Homo sapiens RYR3 (Ryanodine receptor 3) [Q15413]

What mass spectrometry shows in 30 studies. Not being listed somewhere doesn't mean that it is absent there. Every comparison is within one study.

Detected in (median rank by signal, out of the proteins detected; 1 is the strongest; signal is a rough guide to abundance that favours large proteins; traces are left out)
- thyroid: #55 of 1900 (1 study)
- heart left ventricle: #200 of 4000 (2 studies, 140 to 250)
- lymph node: #220 of 2000 (1 study)
- Ewing sarcoma cells: #890 of 7300 (1 study)
- MO3.13 cells: #780 of 2000 (1 study)
- SCC61 cells: #1100 of 3300 (1 study)
- skeletal muscle: #2100 of 4200 (3 studies, 1300 to 2600)
- myotubes: #2300 of 4800 (1 study)
- dental pulp stem cells: #2300 of 4400 (1 study)
- dermal fibroblasts: #2700 of 5200 (2 studies, 1500 to 3900)
- occipital cortex: #2300 of 3800 (1 study)
- aortic valve: #2500 of 3800 (1 study)
- frontal cortex: #2400 of 3700 (1 study)
- parietal cortex: #2500 of 3700 (1 study)
- PC-3 cells: #4000 of 9000 (1 study)
- transplanted colon organoids: #3100 of 4700 (1 study)
- trophectoderm-like cells: #4300 of 8600 (1 study)
- skin: #3200 of 4700 (1 study)
- HEL cells: #3600 of 5500 (1 study)
- astrocytes (Homo sapiens with Human immunodeficiency virus 1 with Severe acute respiratory syndrome coronavirus 2): #3600 of 5600 (1 study)
- A673 cells: #4100 of 6300 (1 study)
- A549 cells: #4500 of 6500 (1 study)
- colon goblet cells: #4600 of 6800 (1 study)
- U2OS cells: #4800 of 7400 (1 study)
- retinal pigment epithelium: #4800 of 7100 (1 study)
- colon organoids: #5100 of 7500 (1 study)

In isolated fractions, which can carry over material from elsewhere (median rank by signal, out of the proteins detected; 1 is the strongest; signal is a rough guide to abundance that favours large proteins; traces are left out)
- angular gyrus, sarkosyl-insoluble fraction: #52 of 4000 (1 study)
- H69AR cells, membranes: #94 of 830 (1 study)
- MDA-MB-231 cells, mitochondria: #340 of 2100 (1 study)
- MRC-5 cells, membranes: #220 of 870 (1 study)
- T47D cells, mitochondria: #600 of 2100 (1 study)

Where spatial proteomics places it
- endoplasmic reticulum/sarcoplasmic reticulum: iPSC-CMs

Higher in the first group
- HIV-1 and SARS-CoV-2 co-infection vs mock [primary human brain astrocytes cultured from healthy cortical tissue]: 1.7-fold (n=3)
- ancestral SARS-CoV-2 (3 days) vs not infected [human Calu-3 lung adenocarcinoma cells]: 1.9-fold (n=3)
- alpha variant SARS-CoV-2 (3 days) vs not infected [human Calu-3 lung adenocarcinoma cells]: 1.3-fold (n=3)
- 48 h after enzymatic dissociation vs undissociated monolayer [human induced pluripotent stem cell-derived retinal pigment epithelium monolayers]: 1.3-fold (n=3)

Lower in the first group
- IGF1 supplementation vs none, day 3 of differentiation [primary human myotubes differentiated in culture from skeletal muscle myoblasts in serum-free medium]: 1.5-fold (n=4)
- IGF1 supplementation vs none, day 5 of differentiation [primary human myotubes differentiated in culture from skeletal muscle myoblasts in serum-free medium]: 1.5-fold (n=4)
- day 10 vs day 1 of differentiation, without IGF1 [primary human myotubes differentiated in culture from skeletal muscle myoblasts in serum-free medium]: 2.3-fold (n=4)
- day 10 vs day 1 of differentiation, with IGF1 [primary human myotubes differentiated in culture from skeletal muscle myoblasts in serum-free medium]: 3.3-fold (n=4)

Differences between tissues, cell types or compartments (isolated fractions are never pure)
- blood vessels vs alveoli [laser-microdissected formalin-fixed paraffin-embedded lung sections from people with idiopathic pulmonary fibrosis]: 2.8-fold higher (n=3)